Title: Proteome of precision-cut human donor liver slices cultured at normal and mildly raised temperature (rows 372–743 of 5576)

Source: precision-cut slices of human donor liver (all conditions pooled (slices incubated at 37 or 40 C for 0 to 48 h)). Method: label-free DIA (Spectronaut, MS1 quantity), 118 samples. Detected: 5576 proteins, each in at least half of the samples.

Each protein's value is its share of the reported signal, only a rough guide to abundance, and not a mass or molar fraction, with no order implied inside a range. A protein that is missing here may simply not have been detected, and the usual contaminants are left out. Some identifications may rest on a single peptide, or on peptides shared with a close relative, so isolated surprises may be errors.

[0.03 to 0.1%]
  Putative protein-lysine deacylase ABHD14B (ABHD14B)
  Acyl-CoA dehydrogenase family member 11 (ACAD11)
  Aconitate hydratase, mitochondrial (ACO2)
  Peroxisomal acyl-coenzyme A oxidase 2 (ACOX2)
  Long-chain-fatty-acid--CoA ligase 5 (ACSL5)
  Actin-related protein 3 (ACTR3)
  Adenylate kinase 4, mitochondrial (AK4)
  Aldo-keto reductase family 1 member A1 (AKR1A1)
  Aldo-keto reductase family 1 member C4 (AKR1C4)
  Aldo-keto reductase family 7 member A3 (AKR7A3)
  Delta-aminolevulinic acid dehydratase (ALAD)
  Aldehyde dehydrogenase X, mitochondrial (ALDH1B1)
  Fructose-bisphosphate aldolase A (ALDOA)
  Annexin A7 (ANXA7)
  AP-3 complex subunit beta-1 (AP3B1)
  Serum amyloid P-component (APCS)
  Coatomer subunit delta (ARCN1)
  ADP-ribosylation factor 4 (ARF4)
  ADP-ribosylation factor-like protein 6-interacting protein 1 (ARL6IP1)
  Actin-related protein 2/3 complex subunit 4 (ARPC4)
  Asialoglycoprotein receptor 2 (ASGR2)
  Sarcoplasmic/endoplasmic reticulum calcium ATPase 2 (ATP2A2)
  ATP synthase F(1) complex subunit epsilon, mitochondrial (ATP5F1E/ATP5F1EP2)
  ATP synthase F(0) complex subunit j, mitochondrial (ATP5MJ)
  ATP synthase F(0) complex subunit k, mitochondrial (ATP5MK)
  ATP synthase peripheral stalk subunit d, mitochondrial (ATP5PD)
  B-cell receptor-associated protein 31 (BCAP31)
  Flavin reductase (NADPH) (BLVRB)
  Serine hydrolase BPHL (BPHL)
  Complement C4-A (C4A)
  F-actin-capping protein subunit beta (CAPZB)
  Cystathionine beta-synthase (CBS)
  T-complex protein 1 subunit beta (CCT2)
  T-complex protein 1 subunit gamma (CCT3)
  T-complex protein 1 subunit zeta (CCT6A)
  T-complex protein 1 subunit theta (CCT8)
  Ceramide synthase 2 (CERS2)
  Chitinase-3-like protein 1 (CHI3L1)
  Cytoskeleton-associated protein 4 (CKAP4)
  Citramalyl-CoA lyase, mitochondrial (CLYBL)
  Collagen alpha-1(VI) chain (COL6A1)
  Collagen alpha-2(VI) chain (COL6A2)
  Collagen alpha-3(VI) chain (COL6A3)
  Cytochrome c oxidase subunit 7A2, mitochondrial (COX7A2)
  Carnitine O-palmitoyltransferase 1, liver isoform (CPT1A)
  Carnitine O-acetyltransferase (CRAT)
  Lambda-crystallin homolog (CRYL1)
  Citrate synthase, mitochondrial (CS)
  Cystathionine gamma-lyase (CTH)
  NADH-cytochrome b5 reductase 1 (CYB5R1)
  Cytochrome c (CYCS)
  Cytochrome P450 1A2 (CYP1A2)
  Sterol 26-hydroxylase, mitochondrial (CYP27A1)
  Cytochrome P450 2D6 (CYP2D6)
  Cytochrome P450 4F2 (CYP4F2)
  7-alpha-hydroxycholest-4-en-3-one 12-alpha-hydroxylase (CYP8B1)
  Dolichyl-diphosphooligosaccharide--protein glycosyltransferase subunit DAD1 (DAD1)
  D-dopachrome decarboxylase (DDT)
  Spliceosome RNA helicase DDX39B (DDX39B)
  Neutrophil defensin 1 (DEFA1/DEFA3)
  Dehydrogenase/reductase SDR family member 1 (DHRS1)
  Dehydrogenase/reductase SDR family member 4 (DHRS4)
  Dehydrogenase/reductase SDR family member 7 (DHRS7)
  DnaJ homolog subfamily B member 11 (DNAJB11)
  Enoyl-CoA delta isomerase 2 (ECI2)
  Elongation factor 1-delta (EEF1D)
  Eukaryotic initiation factor 4A-I (EIF4A1)
  Eukaryotic initiation factor 4A-III (EIF4A3)
  Echinoderm microtubule-associated protein-like 4 (EML4)
  Beta-enolase (ENO3)
  Nucleoside diphosphate phosphatase ENTPD5 (ENTPD5)
  Erlin-2 (ERLIN2)
  ERO1-like protein alpha (ERO1A)
  Endoplasmic reticulum resident protein 44 (ERP44)
  Protein FAM162A (FAM162A)
  Filamin-B (FLNB)
  Dimethylaniline monooxygenase [N-oxide-forming] 4 (FMO4)
  Phospholemman (FXYD1)
  Galactokinase (GALK1)
  Guanidinoacetate N-methyltransferase (GAMT)
  1,4-alpha-glucan-branching enzyme (GBE1)
  Glutaryl-CoA dehydrogenase, mitochondrial (GCDH)
  Rab GDP dissociation inhibitor alpha (GDI1)
  Alanine aminotransferase 1 (GPT)
  Glutathione S-transferase kappa 1 (GSTK1)
  Maleylacetoacetate isomerase (GSTZ1)
  Beta-glucuronidase (GUSB)
  Histone H1.0 (H1-0)
  Histone H2B type 1-J (H2BC11/H2BC17/H2BC3/…)
  GDH/6PGL endoplasmic bifunctional protein (H6PD)
  3-hydroxyanthranilate 3,4-dioxygenase (HAAO)
  Homogentisate 1,2-dioxygenase (HGD)
  3-hydroxyisobutyrate dehydrogenase, mitochondrial (HIBADH)
  Adenosine 5'-monophosphoramidase HINT2 (HINT2)
  HLA class I histocompatibility antigen, A alpha chain (HLA-A)
  Heterogeneous nuclear ribonucleoproteins A2/B1 (HNRNPA2B1)
  Heterogeneous nuclear ribonucleoprotein D-like (HNRNPDL)
  Heterogeneous nuclear ribonucleoprotein K (HNRNPK)
  Heterogeneous nuclear ribonucleoprotein R (HNRNPR)
  Estradiol 17-beta-dehydrogenase 11 (HSD17B11)
  Very-long-chain 3-oxoacyl-CoA reductase (HSD17B12)
  17-beta-hydroxysteroid dehydrogenase 13 (HSD17B13)
  17-beta-hydroxysteroid dehydrogenase type 2 (HSD17B2)
  Hydroxysteroid dehydrogenase-like protein 2 (HSDL2)
  MICOS complex subunit MIC60 (IMMT)
  Ras GTPase-activating-like protein IQGAP2 (IQGAP2)
  Isochorismatase domain-containing protein 1 (ISOC1)
  Keratin, type I cytoskeletal 19 (KRT19)
  Lysosome-associated membrane glycoprotein 1 (LAMP1)
  Lysosome-associated membrane glycoprotein 2 (LAMP2)
  Plastin-2 (LCP1)
  Leucine-rich repeat-containing protein 59 (LRRC59)
  Lanosterol synthase (LSS)
  LYR motif-containing protein 1 (LYRM1)
  Methylcrotonoyl-CoA carboxylase subunit alpha, mitochondrial (MCCC1)
  Methylcrotonoyl-CoA carboxylase beta chain, mitochondrial (MCCC2)
  Mitochondrial pyruvate carrier 2 (MPC2)
  Mitochondrial amidoxime reducing component 2 (MTARC2)
  Myeloid-derived growth factor (MYDGF)
  Myosin-9 (MYH9)
  Nicotinate phosphoribosyltransferase (NAPRT)
  NADH dehydrogenase [ubiquinone] 1 alpha subcomplex subunit 13 (NDUFA13)
  NADH dehydrogenase [ubiquinone] 1 alpha subcomplex subunit 8 (NDUFA8)
  NADH dehydrogenase [ubiquinone] 1 alpha subcomplex subunit 9, mitochondrial (NDUFA9)
  NADH dehydrogenase [ubiquinone] 1 beta subcomplex subunit 10 (NDUFB10)
  NADH dehydrogenase [ubiquinone] 1 beta subcomplex subunit 3 (NDUFB3)
  NADH dehydrogenase [ubiquinone] 1 beta subcomplex subunit 4 (NDUFB4)
  NADH dehydrogenase [ubiquinone] 1 beta subcomplex subunit 9 (NDUFB9)
  NADH-ubiquinone oxidoreductase 75 kDa subunit, mitochondrial (NDUFS1)
  Protein NipSnap homolog 3A (NIPSNAP3A)
  Omega-amidase NIT2 (NIT2)
  Nucleophosmin (NPM1)
  Alpha-1-acid glycoprotein 1 (ORM1)
  Polyadenylate-binding protein 1 (PABPC1)
  Phenazine biosynthesis-like domain-containing protein (PBLD)
  Poly(rC)-binding protein 1 (PCBP1)
  Poly(rC)-binding protein 2 (PCBP2)
  Propionyl-CoA carboxylase alpha chain, mitochondrial (PCCA)
  Propionyl-CoA carboxylase beta chain, mitochondrial (PCCB)
  Protein disulfide-isomerase A5 (PDIA5)
  Peroxisomal trans-2-enoyl-CoA reductase (PECR)
  Membrane-associated progesterone receptor component 2 (PGRMC2)
  D-3-phosphoglycerate dehydrogenase (PHGDH)
  Peroxisomal sarcosine oxidase (PIPOX)
  Pyruvate kinase PKLR (PKLR)
  Purine nucleoside phosphorylase (PNP)
  Serum paraoxonase/arylesterase 1 (PON1)
  Serum paraoxonase/lactonase 3 (PON3)
  Inorganic pyrophosphatase (PPA1)
  Inorganic pyrophosphatase 2, mitochondrial (PPA2)
  Peptidyl-prolyl cis-trans isomerase F, mitochondrial (PPIF)
  Thioredoxin-dependent peroxide reductase, mitochondrial (PRDX3)
  Peroxiredoxin-4 (PRDX4)
  Glucosidase 2 subunit beta (PRKCSH)
  Phosphoserine aminotransferase (PSAT1)
  Proteasome subunit alpha type-1 (PSMA1)
  Proteasome subunit alpha type-2 (PSMA2)
  Proteasome subunit alpha type-3 (PSMA3)
  Proteasome subunit alpha type-4 (PSMA4)
  Proteasome subunit alpha type-6 (PSMA6)
  Proteasome subunit beta type-7 (PSMB7)
  Polypyrimidine tract-binding protein 1 (PTBP1)
  Glycogen phosphorylase, liver form (PYGL)
  Glycogen phosphorylase, muscle form (PYGM)
  Dihydropteridine reductase (QDPR)
  Nicotinate-nucleotide pyrophosphorylase [carboxylating] (QPRT)
  Ras-related protein Rab-11A (RAB11A)
  Ras-related protein Rab-14 (RAB14)
  Ras-related protein Rab-5A (RAB5A)
  Ras-related protein Rab-7a (RAB7A)
  Ras-related C3 botulinum toxin substrate 1 (RAC1)
  Small ribosomal subunit protein RACK1 (RACK1)
  GTP-binding nuclear protein Ran (RAN)
  Ras-related protein Rap-1b (RAP1B)
  Retinol-binding protein 4 (RBP4)
  Retinol dehydrogenase 11 (RDH11)
  Rho-related GTP-binding protein RhoC (RHOC)
  Large ribosomal subunit protein uL5 (RPL11)
  Large ribosomal subunit protein uL22 (RPL17)
  Large ribosomal subunit protein uL14 (RPL23)
  Large ribosomal subunit protein eL24 (RPL24)
  Large ribosomal subunit protein uL15 (RPL27A)
  Large ribosomal subunit protein eL33 (RPL35A)
  Large ribosomal subunit protein eL38 (RPL38)
  Large ribosomal subunit protein uL4 (RPL4)
  Large ribosomal subunit protein uL18 (RPL5)
  Large ribosomal subunit protein uL6 (RPL9)
  Large ribosomal subunit protein uL10 (RPLP0)
  Small ribosomal subunit protein eS12 (RPS12)
  Small ribosomal subunit protein uS15 (RPS13)
  Small ribosomal subunit protein uS11 (RPS14)
  Small ribosomal subunit protein eS17 (RPS17)
  Small ribosomal subunit protein uS14 (RPS29)
  Small ribosomal subunit protein eS8 (RPS8)
  Ribosome-binding protein 1 (RRBP1)
  Reticulon-3 (RTN3)
  Small COPII coat GTPase SAR1A (SAR1A)
  Serine--tRNA ligase, cytoplasmic (SARS1)
  Lysosome membrane protein 2 (SCARB2)
  Succinate dehydrogenase cytochrome b560 subunit, mitochondrial (SDHC)
  SEC14-like protein 2 (SEC14L2)
  Protein transport protein Sec31A (SEC31A)
  Alpha-1-antichymotrypsin (SERPINA3)
  Serpin H1 (SERPINH1)
  Mitochondrial 2-oxoglutarate/malate carrier protein (SLC25A11)
  Mitochondrial glutamate carrier 2 (SLC25A18)
  Long-chain fatty acid transport protein 2 (SLC27A2)
  Metal cation symporter ZIP14 (SLC39A14)
  STE20-like serine/threonine-protein kinase (SLK)
  Protein SLX4IP (SLX4IP)
  Staphylococcal nuclease domain-containing protein 1 (SND1)
  Superoxide dismutase [Cu-Zn] (SOD1)
  Signal peptidase complex subunit 1 (SPCS1)
  Spectrin beta chain, non-erythrocytic 1 (SPTBN1)
  Sulfide:quinone oxidoreductase, mitochondrial (SQOR)
  Stomatin (STOM)
  Succinate--CoA ligase [ADP/GDP-forming] subunit alpha, mitochondrial (SUCLG1)
  Transaldolase (TALDO1)
  Threonine--tRNA ligase 1, cytoplasmic (TARS1)
  T-complex protein 1 subunit alpha (TCP1)
  Serotransferrin (TF)
  Tigger transposable element-derived protein 3 (TIGD3)
  Transketolase (TKT)
  Talin-1 (TLN1)
  Transmembrane emp24 domain-containing protein 2 (TMED2)
  Thiol S-methyltransferase TMT1B (TMT1B)
  Heat shock protein 75 kDa, mitochondrial (TRAP1)
  Tubulin-like protein alpha-4B (TUBA4B)
  Elongation factor Tu, mitochondrial (TUFM)
  UDP-glucose:glycoprotein glucosyltransferase 1 (UGGT1)
  UDP-glucuronosyltransferase 1A4 (UGT1A4)
  UDP-glucuronosyltransferase 1A6 (UGT1A6)
  Beta-ureidopropionase (UPB1)
  Cytochrome b-c1 complex subunit 8 (UQCRQ)
  Transitional endoplasmic reticulum ATPase (VCP)
  Non-selective voltage-gated ion channel VDAC3 (VDAC3)
  14-3-3 protein gamma (YWHAG)

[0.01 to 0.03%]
  Alpha-aminoadipic semialdehyde synthase, mitochondrial (AASS)
  ATP-binding cassette sub-family D member 3 (ABCD3)
  Palmitoyl-protein thioesterase ABHD10, mitochondrial (ABHD10)
  Acetyl-CoA acetyltransferase, cytosolic (ACAT2)
  Peroxisomal acyl-coenzyme A oxidase 1 (ACOX1)
  Actin, aortic smooth muscle (ACTA2)
  Actin-related protein 2 (ACTR2)
  All-trans-retinol dehydrogenase [NAD(+)] ADH7 (ADH7)
  Adenosine kinase (ADK)
  Guanidino acid hydrolase, mitochondrial (AGMAT)
  Alanine--glyoxylate aminotransferase 2, mitochondrial (AGXT2)
  Neuroblast differentiation-associated protein AHNAK (AHNAK)
  Androgen-induced gene 1 protein (AIG1)
  2-aminomuconic semialdehyde dehydrogenase (ALDH8A1)
  Annexin A1 (ANXA1)
  Amine oxidase [copper-containing] 3 (AOC3)
  Gamma-secretase subunit APH-1A (APH1A)
  Apolipoprotein C-I (APOC1)
  Beta-2-glycoprotein 1 (APOH)
  Actin-related protein 2/3 complex subunit 2 (ARPC2)
  Beta-2-microglobulin (B2M)
  Biglycan (BGN)
  Bromodomain testis-specific protein (BRDT)
  eIF5-mimic protein 2 (BZW1)
  C4b-binding protein alpha chain (C4BPA)
  Adenylyl cyclase-associated protein 2 (CAP2)
  F-actin-capping protein subunit alpha-1 (CAPZA1)
  F-actin-capping protein subunit alpha-2 (CAPZA2)
  3-oxoacyl-[acyl-carrier-protein] reductase (CBR4)
  T-complex protein 1 subunit delta (CCT4)
  T-complex protein 1 subunit eta (CCT7)
  Monocyte differentiation antigen CD14 (CD14)
  Cell division control protein 42 homolog (CDC42)
  MICOS complex subunit MIC19 (CHCHD3)
  Chloride intracellular channel protein 1 (CLIC1)
  Calponin-1 (CNN1)
  Coatomer subunit alpha (COPA)
  Coatomer subunit beta (COPB1)
  Coatomer subunit beta' (COPB2)
  Cytochrome c oxidase subunit 6B1 (COX6B1)
  Ceruloplasmin (CP)
  Copine-3 (CPNE3)
  Cleavage and polyadenylation specificity factor subunit 6 (CPSF6)
  Catenin alpha-1 (CTNNA1)
  Cytochrome P450 3A5 (CYP3A5)
  Lipoamide acyltransferase component of branched-chain alpha-keto acid dehydrogenase complex, mitochondrial (DBT)
  Probable ATP-dependent RNA helicase DDX5 (DDX5)
  Delta(24)-sterol reductase (DHCR24)
  7-dehydrocholesterol reductase (DHCR7)
  Enoyl-CoA hydratase domain-containing protein 3, mitochondrial (ECHDC3)
  Enoyl-CoA delta isomerase 1, mitochondrial (ECI1)
  Epoxide hydrolase 3 (EPHX3)
  S-formylglutathione hydrolase (ESD)
  Farnesyl pyrophosphate synthase (FDPS)
  Ferrochelatase, mitochondrial (FECH)
  Peptidyl-prolyl cis-trans isomerase FKBP2 (FKBP2)
  Lysosomal alpha-glucosidase (GAA)
  Polypeptide N-acetylgalactosaminyltransferase 2 (GALNT2)
  Vitamin D-binding protein (GC)
  Glycine cleavage system H protein, mitochondrial (GCSH)
  Gamma-glutamyl hydrolase (GGH)
  Glyoxalase domain-containing protein 4 (GLOD4)
  Guanine nucleotide-binding protein G(I)/G(S)/G(T) subunit beta-1 (GNB1)
  Glutathione peroxidase 1 (GPX1)
  Glycogen [starch] synthase, liver (GYS2)
  Histone H2A.Z (H2AZ1/H2AZ2)
  Histone H3-7 (H3-7)
  Hemoglobin subunit beta (HBB)
  Histamine N-methyltransferase (HNMT)
  Heterogeneous nuclear ribonucleoprotein A3 (HNRNPA3)
  Hemopexin (HPX)
  Putative heat shock protein HSP 90-beta 4 (HSP90AB4P)
  Integrator complex subunit 6-like (INTS6L)
  Ras GTPase-activating-like protein IQGAP1 (IQGAP1)
  Isochorismatase domain-containing protein 2 (ISOC2)
  Integrin alpha-1 (ITGA1)
  Galectin-4 (LGALS4)
  Leucine-rich PPR motif-containing protein, mitochondrial (LRPPRC)
  Leukotriene A-4 hydrolase (LTA4H)
  Acyl-protein thioesterase 1 (LYPLA1)
  Protein MAL2 (MAL2)
  Mannose-binding protein C (MBL2)
  Glutathione S-transferase 3, mitochondrial (MGST3)
  Mannosyl-oligosaccharide glucosidase (MOGS)
  NADH-ubiquinone oxidoreductase chain 2 (MT-ND2)
  Myosin-11 (MYH11)
  Unconventional myosin-Ib (MYO1B)
  Alpha-soluble NSF attachment protein (NAPA)
  Nucleolin (NCL)
  Cytochrome c oxidase subunit NDUFA4 (NDUFA4)
  NADH dehydrogenase [ubiquinone] 1 subunit C2 (NDUFC2)
  NADH dehydrogenase [ubiquinone] iron-sulfur protein 2, mitochondrial (NDUFS2)
  NADH dehydrogenase [ubiquinone] flavoprotein 1, mitochondrial (NDUFV1)
  E3 ubiquitin-protein ligase NEDD4-like (NEDD4L)
  BOS complex subunit NOMO1 (NOMO1)
  Sterol-4-alpha-carboxylate 3-dehydrogenase, decarboxylating (NSDHL)
  OCIA domain-containing protein 2 (OCIAD2)
  2-oxoglutarate dehydrogenase complex component E1 (OGDH)
  Membrane-associated progesterone receptor component 1 (PGRMC1)
  GDP-fucose protein O-fucosyltransferase 1 (POFUT1)
  Proteasome subunit beta type-3 (PSMB3)
  Proteasome activator complex subunit 1 (PSME1)
  Large ribosomal subunit protein uL16 (RPL10)
  Large ribosomal subunit protein eL20 (RPL18A)
  Large ribosomal subunit protein eL21 (RPL21)
  Large ribosomal subunit protein eL22 (RPL22)
  Large ribosomal subunit protein eL28 (RPL28)
  Large ribosomal subunit protein eL30 (RPL30)
  Large ribosomal subunit protein eL31 (RPL31)
  Small ribosomal subunit protein uS17 (RPS11)
  Ribosomal protein eS27-like (RPS27L)
  Protein S100-A9 (S100A9)
  Stromal cell-derived factor 2-like protein 1 (SDF2L1)
  L-serine dehydratase/L-threonine deaminase (SDS)
  Protein SEC13 homolog (SEC13)
  Protein transport protein Sec23A (SEC23A)
  Protein transport protein Sec61 subunit beta (SEC61B)
  Kallistatin (SERPINA4)
  Solute carrier family 22 member 1 (SLC22A1)
  Mitochondrial ornithine transporter 1 (SLC25A15)
  ADP/ATP translocase 2 (SLC25A5)
  Solute carrier family 2, facilitated glucose transporter member 2 (SLC2A2)
  Signal peptidase complex subunit 2 (SPCS2)
  Spatacsin (SPG11)
  Translocon-associated protein subunit alpha (SSR1)
  Signal transducer and activator of transcription 3 (STAT3)
  Starch-binding domain-containing protein 1 (STBD1)
  Protein TFG (TFG)
  Transmembrane protein 33 (TMEM33)
  Thioredoxin (TXN)
  Ubiquitin-like modifier-activating enzyme 1 (UBA1)
  Vinculin (VCL)
  Tryptophan--tRNA ligase, cytoplasmic (WARS1)
  WD repeat-containing protein 1 (WDR1)
  X-ray repair cross-complementing protein 6 (XRCC6)